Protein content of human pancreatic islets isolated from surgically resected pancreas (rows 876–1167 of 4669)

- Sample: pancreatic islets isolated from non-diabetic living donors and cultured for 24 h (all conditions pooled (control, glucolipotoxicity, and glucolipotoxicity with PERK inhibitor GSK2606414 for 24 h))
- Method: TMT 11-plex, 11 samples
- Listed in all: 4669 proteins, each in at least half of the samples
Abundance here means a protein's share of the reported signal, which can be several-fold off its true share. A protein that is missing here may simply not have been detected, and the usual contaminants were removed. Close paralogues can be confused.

876. ASAH1	0.025%
877. PSMA7	0.025%
878. UQCRQ	0.025%
879. LMO7	0.025%
880. UMPS	0.025%
881. EIF3J	0.025%
882. SWAP70	0.025%
883. CTH	0.025%
884. EML2	0.025%
885. IGF2R	0.025%
886. SRSF9	0.025%
887. CPSF6	0.025%
888. CMBL	0.025%
889. NUP205	0.025%
890. SNX6	0.025%
891. TGM2	0.025%
892. EIF3F	0.025%
893. TIMM44	0.025%
894. TMEM97	0.025%
895. PSMD6	0.025%
896. CAPNS1	0.025%
897. SEC22B	0.024%
898. PRPF19	0.024%
899. COASY	0.024%
900. THBS1	0.024%
901. MAGT1	0.024%
902. NBAS	0.024%
903. TOR1AIP1	0.024%
904. SAP18	0.024%
905. PRMT5	0.024%
906. SEC11C	0.024%
907. H2AZ1	0.024%
908. PTGES3	0.024%
909. CLU	0.024%
910. RTRAF	0.024%
911. CPT1A	0.024%
912. USP7	0.024%
913. GRPEL1	0.024%
914. CAT	0.024%
915. SRRT	0.024%
916. GALM	0.024%
917. NCEH1	0.024%
918. LGALS1	0.024%
919. EPCAM	0.024%
920. ARSL	0.024%
921. SRSF7	0.024%
922. CDIPT	0.024%
923. VIL1	0.024%
924. E5RI56 – S-phase kinase-associated protein 1	0.024%
925. GOLGA3	0.024%
926. U2AF2	0.024%
927. EXOC1	0.024%
928. ADAR	0.024%
929. COX6C	0.024%
930. LARP1	0.024%
931. SCRIB	0.024%
932. GOLGA4	0.024%
933. SERPINA1	0.024%
934. SF3B2	0.024%
935. DNAJB11	0.023%
936. HLA-A	0.023%
937. PRDX5	0.023%
938. TXNRD1	0.023%
939. FNDC3A	0.023%
940. ECI1	0.023%
941. BDH2	0.023%
942. GLS	0.023%
943. ALDH1L1	0.023%
944. STOM	0.023%
945. ACTR2	0.023%
946. ADH1B	0.023%
947. SORD	0.023%
948. MARCKS	0.023%
949. PGLS	0.023%
950. PPP1R7	0.023%
951. TSN	0.023%
952. SEL1L	0.023%
953. SCARB2	0.023%
954. EPS8L2	0.023%
955. GNAI2	0.023%
956. DDX19B	0.023%
957. CUZD1	0.023%
958. SSR4	0.023%
959. HMGA1	0.023%
960. PRRC1	0.023%
961. LANCL1	0.023%
962. HSD17B8	0.023%
963. ERO1B	0.023%
964. HEXA	0.023%
965. HNRNPR	0.023%
966. LUC7L2	0.022%
967. SEC23B	0.022%
968. GRHPR	0.022%
969. RTN3	0.022%
970. NAPA	0.022%
971. VPS4B	0.022%
972. KHDRBS1	0.022%
973. RPL27A	0.022%
974. SFXN3	0.022%
975. SHTN1	0.022%
976. ASS1	0.022%
977. CLTA	0.022%
978. CARS2	0.022%
979. RBM4	0.022%
980. FYCO1	0.022%
981. TPP2	0.022%
982. SSR1	0.022%
983. F11R	0.022%
984. SSR3	0.022%
985. HMGN2	0.022%
986. ALDH16A1	0.022%
987. OGA	0.022%
988. GMPPB	0.022%
989. TMEM109	0.022%
990. ACTR1A	0.022%
991. KIF13B	0.022%
992. ITPR2	0.022%
993. PSMA4	0.022%
994. RPS6KA3	0.022%
995. PPP2CB	0.022%
996. YWHAQ	0.022%
997. CKB	0.022%
998. DPM1	0.022%
999. TECR	0.022%
1000. REEP5	0.021%
1001. NUCKS1	0.021%
1002. BZW2	0.021%
1003. NOLC1	0.021%
1004. ILF2	0.021%
1005. SPCS3	0.021%
1006. SGPL1	0.021%
1007. PSMB3	0.021%
1008. STXBP2	0.021%
1009. MYO5C	0.021%
1010. CCDC124	0.021%
1011. BUB3	0.021%
1012. OSBP	0.021%
1013. GMPS	0.021%
1014. HNRNPUL1	0.021%
1015. HOOK1	0.021%
1016. UBE2N	0.021%
1017. CISD2	0.021%
1018. ACADSB	0.021%
1019. DHTKD1	0.021%
1020. CD59	0.021%
1021. ALDH4A1	0.021%
1022. FDPS	0.021%
1023. CDC42BPB	0.021%
1024. RPL38	0.021%
1025. TUBA4A	0.021%
1026. OPA1	0.021%
1027. ARPC1A	0.021%
1028. SSBP1	0.021%
1029. PC	0.021%
1030. PNPT1	0.021%
1031. TBCA	0.021%
1032. TMPO	0.021%
1033. G6PD	0.021%
1034. PSMD11	0.02%
1035. ARHGEF2	0.02%
1036. SCP2	0.02%
1037. MAP4	0.02%
1038. CCDC47	0.02%
1039. PKP3	0.02%
1040. KIF1A	0.02%
1041. HDGFL2	0.02%
1042. COTL1	0.02%
1043. MYBBP1A	0.02%
1044. CHMP4B	0.02%
1045. PTPN23	0.02%
1046. EIF4G2	0.02%
1047. RPS15A	0.02%
1048. CYC1	0.02%
1049. COPS2	0.02%
1050. RETSAT	0.02%
1051. ERGIC1	0.02%
1052. PURA	0.02%
1053. SERPINH1	0.02%
1054. VAPB	0.02%
1055. HTATSF1	0.02%
1056. DNPEP	0.02%
1057. PDPR	0.02%
1058. CD47	0.02%
1059. LYPLAL1	0.02%
1060. F8W031 – DUF3456 domain-containing protein	0.02%
1061. PSMA2	0.02%
1062. API5	0.02%
1063. PGGT1B	0.02%
1064. ACSF3	0.02%
1065. DYNC1I2	0.02%
1066. DLG1	0.02%
1067. GOLM1	0.02%
1068. VWA8	0.02%
1069. SCFD1	0.02%
1070. ATP6V1C1	0.02%
1071. HMGCL	0.02%
1072. TMX2	0.02%
1073. GBE1	0.02%
1074. C3	0.02%
1075. ERAP1	0.02%
1076. SMARCA5	0.019%
1077. RPS26	0.019%
1078. GGT5	0.019%
1079. CAPRIN1	0.019%
1080. ATP6V1B2	0.019%
1081. PAFAH1B1	0.019%
1082. DYNC1LI2	0.019%
1083. PNPO	0.019%
1084. FUBP3	0.019%
1085. NECTIN2	0.019%
1086. ALDH1B1	0.019%
1087. RNF213	0.019%
1088. FLOT2	0.019%
1089. CNOT1	0.019%
1090. PNP	0.019%
1091. SEC62	0.019%
1092. HGS	0.019%
1093. ASPH	0.019%
1094. HKDC1	0.019%
1095. NDUFA4	0.019%
1096. UBE2M	0.019%
1097. ODR4	0.019%
1098. NSFL1C	0.019%
1099. SLC25A6	0.019%
1100. RPL37A	0.019%
1101. LAMA3	0.019%
1102. SLC3A2	0.019%
1103. ATP5IF1	0.019%
1104. AGL	0.019%
1105. COQ8A	0.019%
1106. TMOD3	0.019%
1107. YBX1	0.019%
1108. RGN	0.019%
1109. HNMT	0.019%
1110. DSTN	0.019%
1111. MCCC1	0.019%
1112. TARDBP	0.019%
1113. MTA2	0.018%
1114. ALG2	0.018%
1115. SNRNP70	0.018%
1116. NDUFB10	0.018%
1117. EFHD2	0.018%
1118. PSMC3	0.018%
1119. PBXIP1	0.018%
1120. TMED4	0.018%
1121. ELOB	0.018%
1122. SARS2	0.018%
1123. MAT2B	0.018%
1124. PGRMC1	0.018%
1125. PDXK	0.018%
1126. NACA	0.018%
1127. LAD1	0.018%
1128. THYN1	0.018%
1129. PAFAH1B3	0.018%
1130. TKFC	0.018%
1131. LMF2	0.018%
1132. TES	0.018%
1133. HLA-C	0.018%
1134. GPX4	0.018%
1135. APPL1	0.018%
1136. SPG7	0.018%
1137. TTLL12	0.018%
1138. VAT1	0.018%
1139. CLUH	0.018%
1140. STOML2	0.018%
1141. STAT1	0.018%
1142. PPP1CA	0.018%
1143. TXN	0.018%
1144. DNAJB1	0.018%
1145. PFKL	0.018%
1146. RAB11FIP1	0.018%
1147. IDE	0.018%
1148. NID2	0.018%
1149. ABCF1	0.018%
1150. CLINT1	0.018%
1151. NOP58	0.018%
1152. PRKACA	0.018%
1153. NAGK	0.018%
1154. IPO5	0.018%
1155. OTUB1	0.018%
1156. PLPBP	0.018%
1157. ALG5	0.018%
1158. HMGB2	0.018%
1159. ENAH	0.018%
1160. AFG2B	0.018%
1161. SEC61B	0.018%
1162. LLGL2	0.018%
1163. PSMD12	0.018%
1164. ELAVL1	0.018%
1165. TXNL1	0.018%
1166. RPS23	0.018%
1167. SRM	0.018%